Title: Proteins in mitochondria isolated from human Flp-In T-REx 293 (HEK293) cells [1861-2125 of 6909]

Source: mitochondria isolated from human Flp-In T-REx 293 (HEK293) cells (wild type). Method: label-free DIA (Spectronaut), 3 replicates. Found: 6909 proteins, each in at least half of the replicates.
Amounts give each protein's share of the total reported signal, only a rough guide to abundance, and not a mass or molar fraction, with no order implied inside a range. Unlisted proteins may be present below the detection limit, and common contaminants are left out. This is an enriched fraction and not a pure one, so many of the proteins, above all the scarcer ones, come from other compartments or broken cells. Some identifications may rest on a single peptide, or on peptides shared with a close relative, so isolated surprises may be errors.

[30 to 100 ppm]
• ABI2 [Q9NYB9] [annotated in: cytoplasm and nucleus]
• ACAD8 [Q9UKU7] [annotated in: mitochondrion]
• ACOX1 [Q15067] [annotated in: peroxisome]
• ACSF3 [Q4G176] [annotated in: mitochondrion]
• ADSS2 [P30520] [annotated in: cytoplasm and mitochondrion]
• ALG11 [Q2TAA5] [annotated in: endoplasmic reticulum]
• ALG6 [Q9Y672] [annotated in: endoplasmic reticulum]
• ALG8 [Q9BVK2] [annotated in: endoplasmic reticulum]
• ANKRD46 [Q86W74] [annotated in: membrane]
• ANO6 [Q4KMQ2] [annotated in: cell membrane]
• AP1S1 [P61966] [annotated in: Golgi and cytoplasmic vesicle membrane]
• ARFGAP1 [Q8N6T3] [annotated in: cytoplasm and Golgi]
• ARGLU1 [Q9NWB6] [annotated in: nucleus and chromosome]
• ARHGEF2 [Q92974] [annotated in: cytoplasm and cytoskeleton]
• ARPC1B [O15143] [annotated in: cytoplasm and cytoskeleton]
• ARPC4 [P59998] [annotated in: cytoplasm and cytoskeleton]
• ARV1 [Q9H2C2] [annotated in: endoplasmic reticulum]
• ATP13A1 [Q9HD20] [annotated in: endoplasmic reticulum]
• ATP2B4 [P23634] [annotated in: cell membrane and cell projection]
• AUH [Q13825] [annotated in: mitochondrion]
• BAIAP2 [Q9UQB8] [annotated in: cytoplasm and membrane]
• BAIAP2L1 [Q9UHR4] [annotated in: cytoplasm and cytoskeleton]
• BCLAF1 [Q9NYF8] [annotated in: cytoplasm and nucleus]
• BORCS8 [Q96FH0] [annotated in: lysosome]
• BRAT1 [Q6PJG6] [annotated in: nucleus and cytoplasm]
• BZW2 [Q9Y6E2] [annotated in: cytoplasm]
• C15orf40 [Q8WUR7]
• C1orf159 [Q96HA4] [annotated in: membrane]
• CACNA2D1 [P54289] [annotated in: membrane and cell membrane]
• CAD [P27708] [annotated in: cytoplasm and nucleus]
• CAND1 [Q86VP6] [annotated in: cytoplasm and nucleus]
• CCNY [Q8ND76] [annotated in: cell membrane and nucleus]
• CD58 [P19256] [annotated in: cell membrane]
• CD99 [P14209] [annotated in: membrane]
• CDCA8 [Q53HL2] [annotated in: nucleus and nucleolus]
• CDKN2A [P42771] [annotated in: cytoplasm and nucleus]
• CHCHD5 [Q9BSY4] [annotated in: mitochondrion]
• CHLSN [Q9BRJ6] [annotated in: secreted]
• CLN5 [O75503] [annotated in: lysosome and membrane]
• CNTN1 [Q12860] [annotated in: cell membrane]
• COL6A1 [P12109] [annotated in: secreted and extracellular space]
• COPZ1 [P61923] [annotated in: cytoplasm and Golgi]
• COQ5 [Q5HYK3] [annotated in: mitochondrion]
• CORO1B [Q9BR76] [annotated in: cytoplasm and cytoskeleton]
• COTL1 [Q14019] [annotated in: cytoplasm and cytoskeleton]
• CSK [P41240] [annotated in: cytoplasm and cell membrane]
• CYFIP1 [Q7L576] [annotated in: cytoplasm and perinuclear region]
• DCTN3 [O75935] [annotated in: cytoplasm and cytoskeleton]
• DDX46 [Q7L014] [annotated in: nucleus and cajal body]
• DENND3 [A2RUS2] [annotated in: cytoplasm]
• DGAT1 [O75907] [annotated in: endoplasmic reticulum]
• DHDDS [Q86SQ9] [annotated in: endoplasmic reticulum]
• DHRS7B [Q6IAN0] [annotated in: endoplasmic reticulum]
• DHTKD1 [Q96HY7] [annotated in: mitochondrion]
• DIRAS1 [O95057] [annotated in: cell membrane]
• DNAJB1 [P25685] [annotated in: cytoplasm and nucleus]
• DNAJC7 [Q99615] [annotated in: cytoplasm and nucleus]
• DSTN [P60981]
• DYNLT3 [P51808] [annotated in: nucleus and cytoplasm]
• EFNB2 [P52799] [annotated in: cell membrane and cell junction]
• EHD1 [Q9H4M9] [annotated in: recycling endosome membrane and early endosome membrane]
• EIF4G2 [P78344]
• ELAVL2 [Q12926]
• EMB [Q6PCB8] [annotated in: cell membrane and synapse]
• ENDOD1 [O94919] [annotated in: secreted]
• ENSA [O43768] [annotated in: cytoplasm]
• EPDR1 [Q9UM22] [annotated in: lysosome and secreted]
• ERAL1 [O75616] [annotated in: mitochondrion]
• ESD [P10768] [annotated in: cytoplasm and cytoplasmic vesicle]
• FAM210A [Q96ND0] [annotated in: membrane and mitochondrion]
• FARP1 [Q9Y4F1] [annotated in: cell membrane and synapse]
• FARSA [Q9Y285] [annotated in: cytoplasm]
• FAS [P25445] [annotated in: cell membrane and membrane raft]
• FKBP14 [Q9NWM8] [annotated in: endoplasmic reticulum]
• FLVCR1 [Q9Y5Y0] [annotated in: cell membrane and mitochondrion]
• FMNL2 [Q96PY5] [annotated in: cytoplasm]
• FSCN1 [Q16658] [annotated in: cytoplasm and cytosol]
• FXR1 [P51114] [annotated in: cytoplasm and cytoplasmic ribonucleoprotein granule]
• G3BP2 [Q9UN86] [annotated in: cytoplasm and stress granule]
• GATB [O75879] [annotated in: mitochondrion]
• GCN1 [Q92616] [annotated in: cytoplasm]
• GGCX [P38435] [annotated in: endoplasmic reticulum]
• GLB1L2 [Q8IW92] [annotated in: secreted]
• GNG7 [O60262] [annotated in: cell membrane]
• GOSR1 [O95249] [annotated in: Golgi]
• GPRC5C [Q9NQ84] [annotated in: cell membrane and cytoplasmic vesicle membrane]
• GRAMD1A [Q96CP6] [annotated in: endoplasmic reticulum and cell membrane]
• GSK3A [P49840]
• HDHD3 [Q9BSH5]
• HINT3 [Q9NQE9] [annotated in: cytoplasm and nucleus]
• HIP1 [O00291] [annotated in: cytoplasm and nucleus]
• HS2ST1 [Q7LGA3] [annotated in: Golgi]
• HSD17B8 [Q92506] [annotated in: mitochondrion]
• IGF2R [P11717] [annotated in: Golgi and endosome membrane]
• INSR [P06213] [annotated in: cell membrane and late endosome]
• ISYNA1 [Q9NPH2] [annotated in: cytoplasm]
• ITGA4 [P13612] [annotated in: membrane]
• ITGAV [P06756] [annotated in: cell membrane and cell junction]
• ITM2B [Q9Y287] [annotated in: Golgi and cell membrane]
• ITPR3 [Q14573] [annotated in: endoplasmic reticulum and cytoplasmic vesicle]
• KIF23 [Q02241] [annotated in: nucleus and cytoplasm]
• KPNA6 [O60684]
• L2HGDH [Q9H9P8] [annotated in: mitochondrion]
• LARP1 [Q6PKG0] [annotated in: cytoplasm and cytoplasmic granule]
• LMF2 [Q9BU23] [annotated in: endoplasmic reticulum]
• LRRC8A [Q8IWT6] [annotated in: cell membrane and lysosome]
• LSM14B [Q9BX40] [annotated in: cytoplasm and cytoplasmic ribonucleoprotein granule]
• LUC7L3 [O95232] [annotated in: nucleus]
• MAN2A1 [Q16706] [annotated in: Golgi]
• MAP4 [P27816] [annotated in: cytoplasm and cytoskeleton]
• MAPK1 [P28482] [annotated in: cytoplasm and cytoskeleton]
• MARS2 [Q96GW9] [annotated in: mitochondrion]
• MCTS1 [Q9ULC4] [annotated in: cytoplasm]
• MECR [Q9BV79] [annotated in: mitochondrion and cytoplasm]
• MFSD10 [Q14728] [annotated in: nucleus and cell membrane]
• MMP15 [P51511] [annotated in: membrane]
• MOB4 [Q9Y3A3] [annotated in: cytoplasm and perinuclear region]
• MOV10 [Q9HCE1] [annotated in: cytoplasm and p-body]
• MOXD1 [Q6UVY6] [annotated in: endoplasmic reticulum]
• MPP7 [Q5T2T1] [annotated in: membrane and lateral cell membrane]
• MPV17 [P39210] [annotated in: mitochondrion]
• MRPL33 [O75394] [annotated in: mitochondrion]
• MRPS12 [O15235] [annotated in: mitochondrion]
• MRPS25 [P82663] [annotated in: mitochondrion]
• MRPS33 [Q9Y291] [annotated in: mitochondrion]
• MSRB2 [Q9Y3D2] [annotated in: mitochondrion]
• MTFR1L [Q9H019] [annotated in: mitochondrion]
• NCKAP1 [Q9Y2A7] [annotated in: cell membrane and cell projection]
• NDUFA11 [Q86Y39] [annotated in: mitochondrion]
• NFKB1 [P19838] [annotated in: cytoplasm and nucleus]
• NLN [Q9BYT8] [annotated in: mitochondrion and cytoplasm]
• NOA1 [Q8NC60] [annotated in: mitochondrion]
• NPEPPS [P55786] [annotated in: cytoplasm and cytosol]
• NSUN2 [Q08J23] [annotated in: nucleus and nucleolus]
• NT5C3A [Q9H0P0] [annotated in: cytoplasm and endoplasmic reticulum]
• NUDT21 [O43809] [annotated in: nucleus and cytoplasm]
• NUP133 [Q8WUM0] [annotated in: nucleus and nuclear pore complex]
• NUP155 [O75694] [annotated in: nucleus and nuclear pore complex]
• NUP205 [Q92621] [annotated in: nucleus and nuclear pore complex]
• NUP214 [P35658] [annotated in: nucleus and nuclear pore complex]
• ODR4 [Q5SWX8] [annotated in: membrane]
• P3H4 [Q92791] [annotated in: endoplasmic reticulum]
• P4HA2 [O15460] [annotated in: endoplasmic reticulum]
• PC [P11498] [annotated in: mitochondrion]
• PCYOX1L [Q8NBM8] [annotated in: secreted]
• PDLIM3 [Q53GG5] [annotated in: cytoplasm and myofibril]
• PDLIM7 [Q9NR12] [annotated in: cytoplasm and cytoskeleton]
• PEX11B [O96011] [annotated in: peroxisome]
• PFDN6 [O15212]
• PFKP [Q01813] [annotated in: cytoplasm]
• PHF5A [Q7RTV0] [annotated in: nucleus]
• PIK3R1 [P27986]
• PIK3R2 [O00459]
• PIP5K1A [Q99755] [annotated in: cell membrane and cytoplasm]
• PLD6 [Q8N2A8] [annotated in: mitochondrion and Golgi]
• PLGRKT [Q9HBL7] [annotated in: cell membrane]
• PLPBP [O94903]
• PNP [P00491] [annotated in: cytoplasm]
• PODXL2 [Q9NZ53] [annotated in: membrane]
• PPP1R8 [Q12972] [annotated in: nucleus and cytoplasm]
• PPP2R1B [P30154]
• PQBP1 [O60828] [annotated in: nucleus and cytoplasmic granule]
• PRKAR2A [P13861] [annotated in: cytoplasm and cell membrane]
• PRMT1 [Q99873] [annotated in: nucleus and nucleoplasm]
• PSMA1 [P25786] [annotated in: cytoplasm and nucleus]
• PSMA7 [O14818] [annotated in: cytoplasm and nucleus]
• PSMB6 [P28072] [annotated in: cytoplasm and nucleus]
• PTCD1 [O75127] [annotated in: mitochondrion]
• PTGR3 [Q8N4Q0] [annotated in: peroxisome]
• PTK2 [Q05397] [annotated in: cell junction and focal adhesion]
• PTP4A2 [Q12974] [annotated in: cell membrane and early endosome]
• PTPRG [P23470] [annotated in: membrane]
• RAB12 [Q6IQ22] [annotated in: recycling endosome membrane and lysosome]
• RAB8B [Q92930] [annotated in: cell membrane and cytoplasmic vesicle]
• RAD50 [Q92878] [annotated in: nucleus and chromosome]
• RAI14 [Q9P0K7] [annotated in: cytoplasm and cytoskeleton]
• RALBP1 [Q15311] [annotated in: cell membrane and cytoplasm]
• RALY [Q9UKM9] [annotated in: nucleus]
• RBBP7 [Q16576] [annotated in: nucleus]
• RBM12 [Q9NTZ6] [annotated in: nucleus]
• RBM4 [Q9BWF3] [annotated in: nucleus and nucleolus]
• RBM42 [Q9BTD8] [annotated in: nucleus and cytoplasm]
• REEP2 [Q9BRK0] [annotated in: membrane]
• RFLNB [Q8N5W9] [annotated in: cytoplasm and cytoskeleton]
• RHBDD2 [Q6NTF9] [annotated in: Golgi]
• RNF5 [Q99942] [annotated in: cell membrane and mitochondrion]
• RNPS1 [Q15287] [annotated in: nucleus and cytoplasm]
• RPS15 [P62841] [annotated in: cytoplasm]
• RRAS [P10301] [annotated in: cell membrane]
• RRAS2 [P62070] [annotated in: cell membrane and Golgi]
• RSL1D1 [O76021] [annotated in: nucleus and nucleolus]
• RSU1 [Q15404]
• SARS1 [P49591] [annotated in: cytoplasm and nucleus]
• SCYL1 [Q96KG9] [annotated in: cytoplasm and cytoskeleton]
• SDHAF1 [A6NFY7] [annotated in: mitochondrion]
• SDHAF3 [Q9NRP4] [annotated in: mitochondrion]
• SDHD [O14521] [annotated in: mitochondrion]
• SELENON [Q9NZV5] [annotated in: endoplasmic reticulum]
• SEPTIN6 [Q14141] [annotated in: cytoplasm and cytoskeleton]
• SF1 [Q15637] [annotated in: nucleus]
• SF3A1 [Q15459] [annotated in: nucleus]
• SF3B1 [O75533] [annotated in: nucleus]
• SFXN2 [Q96NB2] [annotated in: mitochondrion]
• SGPL1 [O95470] [annotated in: endoplasmic reticulum]
• SIAE [Q9HAT2] [annotated in: lysosome and cytoplasm]
• SLC25A20 [O43772] [annotated in: mitochondrion]
• SLC30A9 [Q6PML9] [annotated in: mitochondrion and nucleus]
• SLC37A4 [O43826] [annotated in: endoplasmic reticulum]
• SLC39A7 [Q92504] [annotated in: endoplasmic reticulum and Golgi]
• SLC44A1 [Q8WWI5] [annotated in: cell membrane and mitochondrion]
• SLC7A2 [P52569] [annotated in: cell membrane]
• SLIT2 [O94813] [annotated in: secreted]
• SLMAP [Q14BN4] [annotated in: cell membrane and sarcolemma]
• SMAP1 [Q8IYB5] [annotated in: cell membrane]
• SMN1 [Q16637] [annotated in: nucleus and gem]
• SMPD4 [Q9NXE4] [annotated in: endoplasmic reticulum and Golgi]
• SNRPA [P09012] [annotated in: nucleus]
• SNRPF [P62306] [annotated in: cytoplasm and cytosol]
• SNX27 [Q96L92] [annotated in: early endosome membrane and cytoplasm]
• SORT1 [Q99523] [annotated in: Golgi and endosome membrane]
• SPINT2 [O43291] [annotated in: cell membrane and cytoplasm]
• SPTBN2 [O15020] [annotated in: cytoplasm and cytoskeleton]
• SPTLC2 [O15270] [annotated in: endoplasmic reticulum]
• SRA1 [Q9HD15] [annotated in: nucleus and cytoplasm]
• SSRP1 [Q08945] [annotated in: nucleus and nucleolus]
• ST6GAL1 [P15907] [annotated in: Golgi and secreted]
• STAU1 [O95793] [annotated in: cytoplasm and rough endoplasmic reticulum]
• STK24 [Q9Y6E0] [annotated in: cytoplasm and nucleus]
• STX16 [O14662] [annotated in: Golgi and cytoplasm]
• TAP1 [Q03518] [annotated in: endoplasmic reticulum]
• TARDBP [Q13148] [annotated in: nucleus and cytoplasm]
• TARS1 [P26639] [annotated in: cytoplasm]
• TIAL1 [Q01085] [annotated in: nucleus and cytoplasm]
• TICAM2/TMED7 [Q86XR7] [annotated in: cytoplasm and Golgi]
• TIMM29 [Q9BSF4] [annotated in: mitochondrion]
• TJP1 [Q07157] [annotated in: cell membrane and cell junction]
• TMEM106B [Q9NUM4] [annotated in: late endosome membrane and lysosome]
• TMEM177 [Q53S58] [annotated in: mitochondrion]
• TMEM223 [A0PJW6] [annotated in: mitochondrion]
• TMEM67 [Q5HYA8] [annotated in: cell membrane and endoplasmic reticulum]
• TMEM87A [Q8NBN3] [annotated in: cell membrane and Golgi]
• TMOD2 [Q9NZR1] [annotated in: cytoplasm and cytoskeleton]
• TNFRSF10B [O14763] [annotated in: membrane]
• TNPO1 [Q92973] [annotated in: cytoplasm and nucleus]
• TP53I11 [O14683] [annotated in: membrane]
• TPP1 [O14773] [annotated in: lysosome and melanosome]
• TRA2B [P62995] [annotated in: nucleus]
• TRABD [Q9H4I3]
• TRMU [O75648] [annotated in: mitochondrion]
• TRUB1 [Q8WWH5] [annotated in: nucleus and cytoplasm]
• TSPAN18 [Q96SJ8] [annotated in: membrane]
• TUBA1C [Q9BQE3] [annotated in: cytoplasm and cytoskeleton]
• UBE2K [P61086] [annotated in: cytoplasm]
• UBXN1 [Q04323] [annotated in: cytoplasm]
• UNG [P13051] [annotated in: mitochondrion and nucleus]
• VAMP4 [O75379] [annotated in: Golgi]
• VCL [P18206] [annotated in: cell membrane and cell junction]
• VTI1B [Q9UEU0] [annotated in: early endosome membrane and late endosome membrane]
• VWA8 [A3KMH1] [annotated in: mitochondrion and peroxisome]
• WDR6 [Q9NNW5] [annotated in: cytoplasm]
• WDR77 [Q9BQA1] [annotated in: nucleus and cytoplasm]
• XPNPEP3 [Q9NQH7] [annotated in: mitochondrion and cytoplasm]
• YIPF3 [Q9GZM5] [annotated in: cell membrane and cytoplasm]
• ZNF326 [Q5BKZ1] [annotated in: nucleus]
• ZYX [Q15942] [annotated in: cytoplasm and cytoskeleton]